**gamma-Glutamylalanine**

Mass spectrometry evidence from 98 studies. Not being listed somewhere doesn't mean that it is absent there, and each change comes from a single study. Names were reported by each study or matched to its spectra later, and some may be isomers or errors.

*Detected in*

* blood plasma (Homo sapiens): 18 studies
* blood serum (Mus musculus): 11 studies
* blood serum (Homo sapiens): 7 studies
* blood plasma (Mus musculus): 7 studies
* liver (Mus musculus): 6 studies
* kidney (Mus musculus): 5 studies
* K562 cells (Homo sapiens): 4 studies
* cultured cells (Synechococcus elongatus): 4 studies
* cerebrospinal fluid (Homo sapiens): 3 studies
* cecal contents (Mus musculus): 3 studies
* lung (Mus musculus): 3 studies
* cerebrospinal fluid (Mus musculus): 3 studies
* cultured cells (Escherichia coli): 2 studies
* A549 cells (Homo sapiens): 2 studies
* liver (Homo sapiens): 2 studies
* feces (Homo sapiens): 2 studies
* spleen (Mus musculus): 2 studies
* bone marrow-derived macrophages (Mus musculus): 2 studies
* blood plasma (Rattus norvegicus): 2 studies
* edible part (Allium cepa): 1 study
* edible part (Allium sativum): 1 study
* cultured cells (Amycolatopsis japonicum): 1 study
* whole plant (Arabidopsis thaliana): 1 study
* edible part (Beta vulgaris): 1 study
* L1 larva (Caenorhabditis elegans): 1 study
* MDCK cells (Canis lupus familiaris): 1 study
* radicle (Cucumis melo): 1 study
* edible part (Daucus carota): 1 study
* edible part (Fragaria x ananassa): 1 study
* edible part (Glycine max): 1 study
* latex (Hevea brasiliensis): 1 study
* A549 cells (Homo sapiens with Rickettsia parkeri): 1 study
* PLC cells (Homo sapiens): 1 study
* blood serum (Homo sapiens with Plasmodium falciparum): 1 study
* platelets (Homo sapiens): 1 study
* MCF7 cells (Homo sapiens): 1 study
* NCI/ADR-RES cells (Homo sapiens): 1 study
* red blood cells (Homo sapiens): 1 study
* esophagus (Homo sapiens): 1 study
* CD8 CAR-T cells (Homo sapiens): 1 study
* U2OS cells (Homo sapiens): 1 study
* MDA-MB-453 cells (Homo sapiens): 1 study
* blood (Homo sapiens): 1 study
* A375 cells (Homo sapiens): 1 study
* A375-VR cells (Homo sapiens): 1 study
* IMR-90 cells (Homo sapiens): 1 study
* clear cell renal cell carcinoma (Homo sapiens): 1 study
* kidney (Homo sapiens): 1 study
* edible part (Lactuca sativa): 1 study
* ileal contents (Mus musculus): 1 study
* cecal contents (Mus musculus with Clostridioides difficile): 1 study
* tumor interstitial fluid (Mus musculus): 1 study
* blood plasma (Mus musculus with Plasmodium chabaudi): 1 study
* red blood cells (Mus musculus): 1 study
* heart (Mus musculus): 1 study
* duodenum (Mus musculus): 1 study
* brain (Mus musculus): 1 study
* colon (Mus musculus): 1 study
* skeletal muscle (tibialis anterior) (Mus musculus): 1 study
* skeletal muscle (upper arm) (Mus musculus): 1 study
* 4T1 cells (Mus musculus): 1 study
* kidney epithelial cells (Mus musculus): 1 study
* mesenchymal stem cells (Mus musculus): 1 study
* spleen and lymph node CD8+ T cells (Mus musculus): 1 study
* hippocampus (Mus musculus): 1 study
* colon contents (Mus musculus): 1 study
* proximal small intestine contents (Mus musculus): 1 study
* mid small intestine contents (Mus musculus): 1 study
* distal small intestine contents (Mus musculus): 1 study
* bone marrow-derived macrophages (Mus musculus with Escherichia coli): 1 study
* edible part (Ocimum basilicum): 1 study
* edible part (Phaseolus vulgaris): 1 study
* fruit (Phoenix dactylifera): 1 study
* liver (Rattus norvegicus): 1 study
* right atrium (Rattus norvegicus): 1 study
* edible part (Spinacia oleracea): 1 study
* edible part (Zea mays): 1 study
* feces (microbial community with Mus musculus): 1 study
* feces (microbial community with Homo sapiens): 1 study

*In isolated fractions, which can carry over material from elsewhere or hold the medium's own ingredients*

* mesenchymal stem cells, cytosol (Mus musculus): 1 study
* mesenchymal stem cells, mitochondria (Mus musculus): 1 study

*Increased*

* human A549 lung cancer cells with doxycycline-inducible NRF2 shRNA and shRNA-resistant full-length NRF2 | doxycycline (endogenous NRF2 knockdown, full-length NRF2 rescue) vs no doxycycline | 17x (n=4)
* plasma of female NZO/HILtJ mice | Plasmodium chabaudi infection vs uninfected | 1.9x (n=10)
* serum of adult people | Crohn disease vs non-IBD controls | 1.6x (n=20)
* serum of adult people | Crohn disease vs ulcerative colitis | 1.7x (n=20)
* serum of male C57BL/6 STAM-model mice at 10 weeks of age | STZ plus high-fat diet (STAM) vs control at 10 weeks of age | 2.7x (n=5)
* bone marrow-derived macrophages from mice | killed Pseudomonas aeruginosa (4 h) vs untreated | 1.6x (n=4)
* luminal contents of the cecum of C57BL/6 mice | amoxicillin vs vehicle | 2.8x (n=6)
* fresh cerebrospinal fluid of CD-1 mice vs fresh cerebrospinal fluid of adult CD-1 mice | embryonic (E14.5) CSF vs adult female CSF, both fresh | 7x (n=4)
* fresh cerebrospinal fluid of CD-1 mice vs fresh cerebrospinal fluid of adult CD-1 mice | embryonic (E14.5) CSF vs adult male CSF, both fresh | 13x (n=4)
* frozen cerebrospinal fluid of CD-1 mice vs frozen cerebrospinal fluid of adult CD-1 mice | embryonic (E14.5) CSF vs adult female CSF, both frozen | 16x (n=4)
* frozen cerebrospinal fluid of CD-1 mice vs frozen cerebrospinal fluid of adult CD-1 mice | embryonic (E14.5) CSF vs adult male CSF, both frozen | 8.9x (n=4)
* luminal contents of the colon of C57BL/6 mice | amoxicillin vs vehicle | 2.3x (n=5)
* Tumor Interstitial Fluid Medium (TIFM) for culturing mouse pancreatic ductal adenocarcinoma cells | spent medium after 24 h with cells vs unspent medium, in TIFM | 5x (n=6)
* liver of adult male and female C57BL/6J mice | high-fat diet vs normal chow diet | 2x (n=39)
* liver of adult male and female C57BL/6J mice | high-fat diet with 1.5% BHA vs high-fat diet alone | 4.1x (n=14)
* mitochondrial fraction of mouse bone marrow mesenchymal stem cells, cultured | hypoxia vs normoxia | 7.1x (n=4)
* donated human platelet concentrates in plasma | 4 °C with agitation vs 22 °C with agitation, day 14 of storage | 3.8x (n=8)
* donated human platelet concentrates in plasma | 4 °C without agitation vs 22 °C with agitation, day 14 of storage | 3.6x (n=8)
* red blood cells of mice | 10 Gy irradiation vs not irradiated, after saline infusion | 1.9x (n=4)
* red blood cells of mice | 11 Gy irradiation vs not irradiated, after saline infusion | 1.8x (n=4)
* spleen of mice | 7 Gy irradiation vs not irradiated, both saline-infused | 2.5x (n=4)
* spleen of mice | 8 Gy irradiation vs not irradiated, both saline-infused | 1.6x (n=4)
* spleen of mice | 9 Gy irradiation vs not irradiated, both saline-infused | 3x (n=4)
* spleen of mice | 10 Gy irradiation vs not irradiated, both saline-infused | 2.3x (n=4); this study has 2 more such comparisons

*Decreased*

* plasma of patients with COVID-19 | during COVID-19 vs before COVID-19 diagnosis | 2.2x (n=86)
* serum of adult male C57BL/6J mice | antibiotic cocktail vs normal drinking water, both exposed to air | 1.5x (n=7)
* serum of children | Plasmodium falciparum malaria vs before infection | 1.8x (n=99)
* bone marrow-derived macrophages from mice | heat-killed vs live E. coli (MOI 25, 18 h) | 1.9x (n=3)
* bone marrow-derived macrophages from tamoxifen-induced Cre RagA knockout mice | heat-killed E. coli (18 h) vs untreated, in RagA knockout | 1.6x (n=6)
* stool of mice | 8 Gy irradiation vs not irradiated, both after saline infusion | 2.6x (n=4)
* L1 larvae of Caenorhabditis elegans | starvation (4 h) vs feeding (4 h), both empty vector RNAi | 6.7x (n=3)
* liver of female rats | involution day 4 vs lactation day 10 | 1.5x (n=4)
* liver of female rats | involution day 8 vs lactation day 10 | 1.8x (n=5)
* lung tissue of adult male C57BL/6J mice | antibiotics vs control water, both in air | 1.8x (n=7)
* lung of adult male C57BL/6 mice | ischemic acute kidney injury (4 h) vs sham surgery (4 h) | 1.8x (n=10)
* canine MDCK kidney cells | Exoc5 knockdown vs control | 11x (n=6)
* human U2OS osteosarcoma cells with AP20187-dimerizable PERK | AP20187 24 h vs vehicle, ATF4 knockout | 1.7x (n=3)

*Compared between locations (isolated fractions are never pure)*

* Mus musculus | kidney vs liver | 8.4x higher (n=3)
* Mus musculus | tumor interstitial fluid vs plasma | 8.4x lower (n=14)